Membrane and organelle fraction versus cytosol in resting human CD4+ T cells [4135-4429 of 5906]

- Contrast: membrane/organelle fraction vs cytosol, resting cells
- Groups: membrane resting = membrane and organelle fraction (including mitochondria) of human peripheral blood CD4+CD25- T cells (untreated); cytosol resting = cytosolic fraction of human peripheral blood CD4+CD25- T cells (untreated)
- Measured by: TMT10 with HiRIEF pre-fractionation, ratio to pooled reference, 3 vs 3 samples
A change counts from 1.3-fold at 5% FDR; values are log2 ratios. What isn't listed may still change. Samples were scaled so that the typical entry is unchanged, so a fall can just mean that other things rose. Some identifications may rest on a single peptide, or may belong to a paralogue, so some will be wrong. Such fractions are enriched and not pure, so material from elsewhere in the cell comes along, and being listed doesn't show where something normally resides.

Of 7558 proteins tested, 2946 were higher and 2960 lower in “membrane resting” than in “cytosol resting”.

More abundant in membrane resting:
- STARD3, StAR-related lipid transfer protein 3: +1.1, 3/3 agree
- ZDHHC5, Palmitoyltransferase ZDHHC5: +1.1, 3/3 agree
- ENSP00000490489.1: +1.1, 2/2 agree
- FNBP4, Formin-binding protein 4: +1.1, 3/3 agree
- PAXBP1, PAX3- and PAX7-binding protein 1: +1.1, 3/3 agree
- CYB561A3, Lysosomal membrane ascorbate-dependent ferrireductase CYB561A3: +1.1, 2/2 agree
- NDUFB1, NADH dehydrogenase [ubiquinone] 1 beta subcomplex subunit 1: +1.0, 3/3 agree
- SLC16A1, Monocarboxylate transporter 1: +1.0, 3/3 agree
- SUPT20H, Transcription factor SPT20 homolog: +1.0, 3/3 agree
- MNT, Max-binding protein MNT: +1.0, 3/3 agree
- GTF3C3, General transcription factor 3C polypeptide 3: +1.0, 3/3 agree
- ATP8A1, Phospholipid-transporting ATPase IA: +1.0, 3/3 agree
- PRPF6, Pre-mRNA-processing factor 6: +1.0, 3/3 agree
- PRPF3, U4/U6 small nuclear ribonucleoprotein Prp3: +1.0, 3/3 agree
- RSRC2, Arginine/serine-rich coiled-coil protein 2: +1.0, 3/3 agree
- GNPTAB, N-acetylglucosamine-1-phosphotransferase subunits alpha/beta: +1.0, 3/3 agree
- JAML, Junctional adhesion molecule-like: +1.0, 3/3 agree
- MED29, mediator complex subunit 29: +1.0, 3/3 agree
- BST2, Bone marrow stromal antigen 2: +1.0, 3/3 agree
- SRP14, signal recognition particle 14: +1.0, 2/2 agree
- MED4, Mediator of RNA polymerase II transcription subunit 4: +1.0, 3/3 agree
- CD69, CD69 molecule: +1.0, 2/2 agree
- USP20, Ubiquitin carboxyl-terminal hydrolase 20: +1.0, 3/3 agree
- RTN1, reticulon 1: +1.0, 3/3 agree
- ERP44, Endoplasmic reticulum resident protein 44: +1.0, 3/3 agree
- ZNF24, Zinc finger protein 24: +1.0, 3/3 agree
- TRBV18, T cell receptor beta variable 18: +1.0, 3/3 agree
- ZNF565, Zinc finger protein 565: +1.0, 2/2 agree
- CELF1, CUGBP, Elav-like family member 1: +1.0, 3/3 agree
- CTDNEP1, CTD nuclear envelope phosphatase 1: +1.0, 3/3 agree
- LLPH, Protein LLP homolog: +1.0, 3/3 agree
- ZBTB11, Zinc finger and BTB domain-containing protein 11: +1.0, 3/3 agree
- RBM7, RNA-binding protein 7: +1.0, 3/3 agree
- CHAMP1, Chromosome alignment-maintaining phosphoprotein 1: +1.0, 3/3 agree
- PRKDC, DNA-dependent protein kinase catalytic subunit: +1.0, 3/3 agree
- FCN1, Ficolin-1: +1.0, 3/3 agree
- HDGFL2, Hepatoma-derived growth factor-related protein 2: +1.0, 3/3 agree
- ORC3, Origin recognition complex subunit 3: +1.0, 3/3 agree
- PLXNC1, Plexin-C1: +1.0, 3/3 agree
- MRS2, Magnesium transporter MRS2 homolog, mitochondrial: +1.0, 3/3 agree
- HMGCR, 3-hydroxy-3-methylglutaryl-coenzyme A reductase: +1.0, 2/2 agree
- RBM17, Splicing factor 45: +1.0, 3/3 agree
- LUC7L3, Luc7-like protein 3: +1.0, 3/3 agree
- SETD2, Histone-lysine N-methyltransferase SETD2: +1.0, 3/3 agree
- LEO1, RNA polymerase-associated protein LEO1: +1.0, 3/3 agree
- PALS2, Protein PALS2: +1.0, 3/3 agree
- NOP16, Nucleolar protein 16: +1.0, 3/3 agree
- NCL, nucleolin: +1.0, 3/3 agree
- EMC8, ER membrane protein complex subunit 8: +1.0, 3/3 agree
- STX12, Syntaxin-12: +1.0, 3/3 agree
- SYNE3, Nesprin-3: +1.0, 3/3 agree
- PLP2, Proteolipid protein 2: +1.0, 3/3 agree
- ZNF654, Zinc finger protein 654: +1.0, 3/3 agree
- SNRPE, small nuclear ribonucleoprotein polypeptide E: +1.0, 3/3 agree
- GPX4, glutathione peroxidase 4: +1.0, 2/2 agree
- PLCD1, 1-phosphatidylinositol 4,5-bisphosphate phosphodiesterase delta-1: +1.0, 3/3 agree
- KAT2B, Histone acetyltransferase KAT2B: +1.0, 3/3 agree
- CWC15, Spliceosome-associated protein CWC15 homolog: +1.0, 3/3 agree
- LIN52, lin-52 DREAM MuvB core complex component: +1.0, 3/3 agree
- SUMF1, Formylglycine-generating enzyme: +1.0, 2/2 agree
- TAF5L, TAF5-like RNA polymerase II p300/CBP-associated factor-associated factor 65 kDa subunit 5L: +1.0, 3/3 agree
- P2RY10, Putative P2Y purinoceptor 10: +1.0, 3/3 agree
- ADCY7, Adenylate cyclase type 7: +1.0, 3/3 agree
- ENSP00000488802.1: +1.0, 3/3 agree
- ARID5A, AT-rich interactive domain-containing protein 5A: +1.0, 3/3 agree
- SLC31A1, High affinity copper uptake protein 1: +1.0, 3/3 agree
- ENSP00000443164.2, selenoprotein K: +1.0, 3/3 agree
- SETD1A, Histone-lysine N-methyltransferase SETD1A: +1.0, 3/3 agree
- U2AF2, Splicing factor U2AF 65 kDa subunit: +1.0, 3/3 agree
- SPTLC1, Serine palmitoyltransferase 1: +1.0, 3/3 agree
- ITPRIPL1, Inositol 1,4,5-trisphosphate receptor-interacting protein-like 1: +1.0, 2/2 agree
- AUTS2, autism susceptibility candidate 2: +1.0, 2/2 agree
- ORC4, Origin recognition complex subunit 4: +1.0, 3/3 agree
- AAAS, aladin WD repeat nucleoporin: +1.0, 2/2 agree
- GPATCH1, G patch domain-containing protein 1: +1.0, 3/3 agree
- IL6ST, Interleukin-6 receptor subunit beta: +1.0, 3/3 agree
- COIL, Coilin: +1.0, 3/3 agree
- CCNL2, Cyclin-L2: +1.0, 3/3 agree
- BRD9, Bromodomain-containing protein 9: +1.0, 3/3 agree
- PTBP1, Polypyrimidine tract-binding protein 1: +1.0, 3/3 agree
- TMEM115, Transmembrane protein 115: +1.0, 3/3 agree
- SF1, Splicing factor 1: +1.0, 3/3 agree
- C6orf89, Bombesin receptor-activated protein C6orf89: +1.0, 3/3 agree
- SRSF1, Serine/arginine-rich splicing factor 1: +1.0, 3/3 agree
- KIAA1191, Putative monooxygenase p33MONOX: +1.0, 3/3 agree
- ATP5SL, ATP5S like: +1.0, 2/2 agree
- SLC20A2, Sodium-dependent phosphate transporter 2: +1.0, 3/3 agree
- P2RX7, P2X purinoceptor 7: +1.0, 2/2 agree
- BOD1, Biorientation of chromosomes in cell division protein 1: +1.0, 3/3 agree
- EP300, Histone acetyltransferase p300: +1.0, 3/3 agree
- FLI1, Friend leukemia integration 1 transcription factor: +1.0, 3/3 agree
- LSR, Lipolysis-stimulated lipoprotein receptor: +1.0, 3/3 agree
- ZNF207, BUB3-interacting and GLEBS motif-containing protein ZNF207: +1.0, 3/3 agree
- PIK3IP1, Phosphoinositide-3-kinase-interacting protein 1: +1.0, 3/3 agree
- VIRMA, Protein virilizer homolog: +1.0, 3/3 agree
- SMARCD1, SWI/SNF-related matrix-associated actin-dependent regulator of chromatin subfamily D member 1: +1.0, 3/3 agree
- ZBTB14, Zinc finger and BTB domain-containing protein 14: +1.0, 3/3 agree
- GTF2I, General transcription factor II-I: +1.0, 3/3 agree
- PDCD1, Programmed cell death protein 1: +1.0, 3/3 agree
- TASP1, Threonine aspartase 1: +1.0, 3/3 agree
- YY1, Transcriptional repressor protein YY1: +1.0, 3/3 agree
- SLC12A2, Solute carrier family 12 member 2: +1.0, 3/3 agree
- INTS6, Integrator complex subunit 6: +1.0, 3/3 agree
- ZC3H4, Zinc finger CCCH domain-containing protein 4: +1.0, 3/3 agree
- SNRPD2, Small nuclear ribonucleoprotein Sm D2: +1.0, 3/3 agree
- WTAP, Pre-mRNA-splicing regulator WTAP: +1.0, 3/3 agree
- NONO, Non-POU domain-containing octamer-binding protein: +1.0, 3/3 agree
- IL1RAP, Interleukin-1 receptor accessory protein: +1.0, 2/2 agree
- POU2F1, POU class 2 homeobox 1: +1.0, 3/3 agree
- TMEM161B, transmembrane protein 161B: +1.0, 3/3 agree
- APH1A, aph-1 homolog A, gamma-secretase subunit: +1.0, 3/3 agree
- SMARCE1, SWI/SNF related, matrix associated, actin dependent regulator of chromatin, subfamily e, member 1: +1.0, 3/3 agree
- TRBV6-5, T cell receptor beta variable 6-5: +1.0, 2/2 agree
- RFXAP, Regulatory factor X-associated protein: +1.0, 3/3 agree
- CD6, T-cell differentiation antigen CD6: +1.0, 3/3 agree
- VMA22, Vacuolar ATPase assembly protein VMA22: +1.0, 3/3 agree
- JAM3, Junctional adhesion molecule C: +1.0, 3/3 agree
- DOCK9, dedicator of cytokinesis 9: +0.9, 3/3 agree
- ZCCHC17, Zinc finger CCHC domain-containing protein 17: +0.9, 3/3 agree
- NPM1, Nucleophosmin: +0.9, 3/3 agree
- BATF, Basic leucine zipper transcriptional factor ATF-like: +0.9, 2/2 agree
- BRMS1L, Breast cancer metastasis-suppressor 1-like protein: +0.9, 3/3 agree
- TRBV19, T cell receptor beta variable 19: +0.9, 3/3 agree
- FAM169A, family with sequence similarity 169 member A: +0.9, 3/3 agree
- METAP1D, Methionine aminopeptidase 1D, mitochondrial: +0.9, 3/3 agree
- JUNB, Transcription factor JunB: +0.9, 3/3 agree
- ITGA4, Integrin alpha-4: +0.9, 3/3 agree
- SF3B3, Splicing factor 3B subunit 3: +0.9, 3/3 agree
- CBX7, Chromobox protein homolog 7: +0.9, 3/3 agree
- ZNF587B, zinc finger protein 587B: +0.9, 2/2 agree
- GTF2H5, General transcription factor IIH subunit 5: +0.9, 2/2 agree
- TRIT1, tRNA dimethylallyltransferase: +0.9, 3/3 agree
- COQ6, Ubiquinone biosynthesis monooxygenase COQ6, mitochondrial: +0.9, 3/3 agree
- YLPM1, YLP motif-containing protein 1: +0.9, 3/3 agree
- TAF6L, TAF6-like RNA polymerase II p300/CBP-associated factor-associated factor 65 kDa subunit 6L: +0.9, 3/3 agree
- NOL9, Polynucleotide 5'-hydroxyl-kinase NOL9: +0.9, 3/3 agree
- TAF12, Transcription initiation factor TFIID subunit 12: +0.9, 3/3 agree
- TGIF1, TGFB induced factor homeobox 1: +0.9, 3/3 agree
- BMP2K, BMP2 inducible kinase: +0.9, 2/2 agree
- MED8, Mediator of RNA polymerase II transcription subunit 8: +0.9, 3/3 agree
- CARD19, Caspase recruitment domain-containing protein 19: +0.9, 3/3 agree
- SFXN4, Sideroflexin-4: +0.9, 3/3 agree
- ENSP00000477208.1: +0.9, 3/3 agree
- ZCRB1, zinc finger CCHC-type and RNA binding motif containing 1: +0.9, 3/3 agree
- RAB11FIP5, Rab11 family-interacting protein 5: +0.9, 3/3 agree
- BHLHE40, Class E basic helix-loop-helix protein 40: +0.9, 3/3 agree
- WRN, Bifunctional 3'-5' exonuclease/ATP-dependent helicase WRN: +0.9, 3/3 agree
- SLC25A44, Solute carrier family 25 member 44: +0.9, 2/2 agree

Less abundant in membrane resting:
- RBX1, E3 ubiquitin-protein ligase RBX1: -1.0, 3/3 agree
- ATG4C, Cysteine protease ATG4C: -1.0, 3/3 agree
- JMJD4, 2-oxoglutarate and iron-dependent oxygenase JMJD4: -1.0, 2/2 agree
- RPL4, Large ribosomal subunit protein uL4: -1.0, 3/3 agree
- SYNJ1, synaptojanin 1: -1.0, 3/3 agree
- HAUS6, HAUS augmin like complex subunit 6: -1.0, 3/3 agree
- RABL6, Rab-like protein 6: -1.0, 3/3 agree
- DESI1, Desumoylating isopeptidase 1: -1.0, 2/2 agree
- COPS4, COP9 signalosome complex subunit 4: -1.0, 3/3 agree
- BTBD2, BTB/POZ domain-containing protein 2: -1.0, 3/3 agree
- NFKBIE, NFKB inhibitor epsilon: -1.0, 3/3 agree
- RALGAPA1, Ral GTPase-activating protein subunit alpha-1: -1.0, 3/3 agree
- CNOT7, CCR4-NOT transcription complex subunit 7: -1.0, 3/3 agree
- SMG1, Serine/threonine-protein kinase SMG1: -1.0, 3/3 agree
- TTC5, Tetratricopeptide repeat protein 5: -1.0, 3/3 agree
- RBSN, Rabenosyn-5: -1.0, 3/3 agree
- RPGR, retinitis pigmentosa GTPase regulator: -1.0, 3/3 agree
- TDP2, Tyrosyl-DNA phosphodiesterase 2: -1.0, 3/3 agree
- ARHGEF12, Rho guanine nucleotide exchange factor 12: -1.0, 3/3 agree
- CDC23, Cell division cycle protein 23 homolog: -1.0, 3/3 agree
- DNAJC9, DnaJ homolog subfamily C member 9: -1.0, 3/3 agree
- HAUS1, HAUS augmin-like complex subunit 1: -1.0, 3/3 agree
- LRRC57, Leucine-rich repeat-containing protein 57: -1.0, 3/3 agree
- PDE4D, 3',5'-cyclic-AMP phosphodiesterase 4D: -1.0, 3/3 agree
- KIAA0930, Uncharacterized protein KIAA0930: -1.0, 2/2 agree
- TAGLN, transgelin: -1.0, 2/2 agree
- WDR4, tRNA (guanine-N(7)-)-methyltransferase non-catalytic subunit WDR4: -1.0, 3/3 agree
- AGAP3, ArfGAP with GTPase domain, ankyrin repeat and PH domain 3: -1.0, 3/3 agree
- RNASET2, ribonuclease T2: -1.0, 3/3 agree
- COPS8, COP9 signalosome subunit 8: -1.0, 3/3 agree
- NCKAP1, Nck-associated protein 1: -1.0, 3/3 agree
- MKL1, megakaryoblastic leukemia (translocation) 1: -1.0, 3/3 agree
- SCPEP1, Retinoid-inducible serine carboxypeptidase: -1.0, 3/3 agree
- PRMT2, Protein arginine N-methyltransferase 2: -0.9, 3/3 agree
- EXOC4, Exocyst complex component 4: -0.9, 3/3 agree
- DENND2D, DENN domain-containing protein 2D: -0.9, 3/3 agree
- ANAPC4, Anaphase-promoting complex subunit 4: -0.9, 3/3 agree
- TSPYL2, Testis-specific Y-encoded-like protein 2: -0.9, 3/3 agree
- NBEAL1, Neurobeachin-like protein 1: -0.9, 2/2 agree
- RPL27A, Large ribosomal subunit protein uL15: -0.9, 3/3 agree
- PAN3, PAN2-PAN3 deadenylation complex subunit PAN3: -0.9, 3/3 agree
- SHFL, Shiftless antiviral inhibitor of ribosomal frameshifting protein: -0.9, 3/3 agree
- PITPNC1, Cytoplasmic phosphatidylinositol transfer protein 1: -0.9, 2/2 agree
- RPL22, Large ribosomal subunit protein eL22: -0.9, 3/3 agree
- C19orf12, chromosome 19 open reading frame 12: -0.9, 2/2 agree
- TJP2, Tight junction protein 2: -0.9, 3/3 agree
- SPATA2, Spermatogenesis-associated protein 2: -0.9, 3/3 agree
- ANAPC1, Anaphase-promoting complex subunit 1: -0.9, 3/3 agree
- CLIC2, Chloride intracellular channel protein 2: -0.9, 2/2 agree
- RILPL2, RILP-like protein 2: -0.9, 3/3 agree
- RPL35, Large ribosomal subunit protein uL29: -0.9, 3/3 agree
- RNF126, ring finger protein 126: -0.9, 3/3 agree
- DAPK3, Death-associated protein kinase 3: -0.9, 3/3 agree
- UBAP1, Ubiquitin-associated protein 1: -0.9, 3/3 agree
- ASNA1, arsA arsenite transporter, ATP-binding, homolog 1 (bacterial): -0.9, 3/3 agree
- ASPSCR1, Tether containing UBX domain for GLUT4: -0.9, 3/3 agree
- TCEB2, transcription elongation factor B subunit 2: -0.9, 3/3 agree
- HYI, Putative hydroxypyruvate isomerase: -0.9, 3/3 agree
- AASDH, Beta-alanine-activating enzyme: -0.9, 2/2 agree
- ITK, Tyrosine-protein kinase ITK/TSK: -0.9, 3/3 agree
- UBR7, Putative E3 ubiquitin-protein ligase UBR7: -0.9, 3/3 agree
- TSC2, Tuberin: -0.9, 3/3 agree
- APPBP2, Amyloid protein-binding protein 2: -0.9, 2/2 agree
- HSPH1, Heat shock protein 105 kDa: -0.9, 3/3 agree
- RNF7, RING-box protein 2: -0.9, 3/3 agree
- EIF1AY, Eukaryotic translation initiation factor 1A, Y-chromosomal: -0.9, 3/3 agree
- UFD1, Ubiquitin recognition factor in ER-associated degradation protein 1: -0.9, 3/3 agree
- RIC8B, Chaperone Ric-8B: -0.9, 2/2 agree
- RAB3GAP1, Rab3 GTPase-activating protein catalytic subunit: -0.9, 3/3 agree
- PABPC4, poly(A) binding protein cytoplasmic 4: -0.9, 3/3 agree
- HSF1, Heat shock factor protein 1: -0.9, 3/3 agree
- NKIRAS2, NFKB inhibitor interacting Ras like 2: -0.9, 3/3 agree
- RPL18, ribosomal protein L18: -0.9, 3/3 agree
- TRIM34, E3 ubiquitin-protein ligase TRIM34: -0.9, 2/2 agree
- TEN1, CST complex subunit TEN1: -0.9, 2/2 agree
- PFKFB4, 6-phosphofructo-2-kinase/fructose-2,6-bisphosphatase 4: -0.9, 3/3 agree
- TBC1D2B, TBC1 domain family member 2B: -0.9, 3/3 agree
- MOV10, Helicase MOV-10: -0.9, 3/3 agree
- SMAP, Small acidic protein: -0.9, 3/3 agree
- METTL1, tRNA (guanine-N(7)-)-methyltransferase: -0.9, 3/3 agree
- USP15, Ubiquitin carboxyl-terminal hydrolase 15: -0.9, 2/2 agree
- HBS1L, HBS1-like protein: -0.9, 3/3 agree
- PSMC6, proteasome 26S subunit, ATPase 6: -0.9, 3/3 agree
- UCHL5, Ubiquitin carboxyl-terminal hydrolase isozyme L5: -0.9, 3/3 agree
- PEX5, Peroxisomal targeting signal 1 receptor: -0.9, 3/3 agree
- COPS7A, COP9 signalosome complex subunit 7a: -0.9, 3/3 agree
- ATG13, Autophagy-related protein 13: -0.9, 3/3 agree
- FIBP, Acidic fibroblast growth factor intracellular-binding protein: -0.9, 3/3 agree
- C2CD5, C2 domain-containing protein 5: -0.9, 3/3 agree
- CDK4, Cyclin-dependent kinase 4: -0.9, 3/3 agree
- PSMA6, Proteasome subunit alpha type-6: -0.9, 3/3 agree
- SMAD3, Mothers against decapentaplegic homolog 3: -0.9, 3/3 agree
- MAT2A, S-adenosylmethionine synthase isoform type-2: -0.9, 3/3 agree
- PJA2, E3 ubiquitin-protein ligase Praja-2: -0.9, 3/3 agree
- YTHDC2, 3'-5' RNA helicase YTHDC2: -0.9, 3/3 agree
- ARRB1, Beta-arrestin-1: -0.9, 3/3 agree
- GOLPH3L, Golgi phosphoprotein 3-like: -0.9, 3/3 agree
- SMG8, Nonsense-mediated mRNA decay factor SMG8: -0.9, 3/3 agree
- RPAP2, Putative RNA polymerase II subunit B1 CTD phosphatase RPAP2: -0.9, 3/3 agree
- EHD3, EH domain-containing protein 3: -0.9, 3/3 agree
- EPS15L1, epidermal growth factor receptor pathway substrate 15 like 1: -0.9, 3/3 agree
- SNX12, Sorting nexin-12: -0.9, 3/3 agree
- COPG1, Coatomer subunit gamma-1: -0.9, 3/3 agree
- PSMC4, 26S proteasome regulatory subunit 6B: -0.9, 3/3 agree
- RPL7A, Large ribosomal subunit protein eL8: -0.9, 3/3 agree
- PSMB10, Proteasome subunit beta type-10: -0.9, 3/3 agree
- BCAS3, BCAS3 microtubule associated cell migration factor: -0.9, 3/3 agree
- PPP1CB, Serine/threonine-protein phosphatase PP1-beta catalytic subunit: -0.9, 3/3 agree
- NUMA1, Nuclear mitotic apparatus protein 1: -0.9, 3/3 agree
- PSMD14, 26S proteasome non-ATPase regulatory subunit 14: -0.9, 3/3 agree
- VPS29, Vacuolar protein sorting-associated protein 29: -0.9, 3/3 agree
- PARG, Poly(ADP-ribose) glycohydrolase: -0.9, 3/3 agree
- NCF1, Neutrophil cytosol factor 1: -0.9, 2/2 agree
- RPA3, Replication protein A 14 kDa subunit: -0.9, 3/3 agree
- EXOC1, Exocyst complex component 1: -0.9, 3/3 agree
- ZFAND2B, zinc finger AN1-type containing 2B: -0.9, 3/3 agree
- BBS9, Protein PTHB1: -0.9, 3/3 agree
- CASS4, Cas scaffolding protein family member 4: -0.9, 3/3 agree
- DDHD2, Triacylglycerol hydrolase DDHD2: -0.9, 3/3 agree
- IQSEC1, IQ motif and Sec7 domain 1: -0.9, 3/3 agree
- KBTBD4, Kelch repeat and BTB domain-containing protein 4: -0.9, 3/3 agree
- KHNYN, Protein KHNYN: -0.9, 3/3 agree
- S100A10, Protein S100-A10: -0.9, 3/3 agree
- AGFG1, Arf-GAP domain and FG repeat-containing protein 1: -0.9, 3/3 agree
- ACD, Adrenocortical dysplasia protein homolog: -0.9, 3/3 agree
- CCP110, Centriolar coiled-coil protein of 110 kDa: -0.9, 3/3 agree
- PSMC2, 26S proteasome regulatory subunit 7: -0.9, 3/3 agree
- SACS, Sacsin: -0.9, 3/3 agree
- VCAN, Versican core protein: -0.9, 2/2 agree
- CDC42, Cell division control protein 42 homolog: -0.9, 3/3 agree
- EIF5A2, eukaryotic translation initiation factor 5A2: -0.9, 3/3 agree
- TLE3, Transducin-like enhancer protein 3: -0.9, 2/2 agree
- SESN3, Sestrin-3: -0.9, 3/3 agree
- MVB12B, Multivesicular body subunit 12B: -0.9, 3/3 agree
- PSMC5, 26S proteasome regulatory subunit 8: -0.9, 3/3 agree
- LIAT1, Protein LIAT1: -0.9, 3/3 agree
- COPZ1, Coatomer subunit zeta-1: -0.9, 3/3 agree
- PDCD2, programmed cell death 2: -0.9, 3/3 agree
- UBR3, E3 ubiquitin-protein ligase UBR3: -0.9, 3/3 agree
- IMPDH2, IMP (inosine 5'-monophosphate) dehydrogenase 2: -0.9, 3/3 agree
- CCDC186, Coiled-coil domain-containing protein 186: -0.9, 3/3 agree
- TRIM3, Tripartite motif-containing protein 3: -0.9, 3/3 agree
- EIF4G2, Eukaryotic translation initiation factor 4 gamma 2: -0.9, 3/3 agree
- VPS11, VPS11, CORVET/HOPS core subunit: -0.9, 3/3 agree
- COPS2, COP9 signalosome complex subunit 2: -0.9, 3/3 agree
- QTRT1, Queuine tRNA-ribosyltransferase catalytic subunit 1: -0.9, 3/3 agree
- POLR2K, DNA-directed RNA polymerases I, II, and III subunit RPABC4: -0.9, 3/3 agree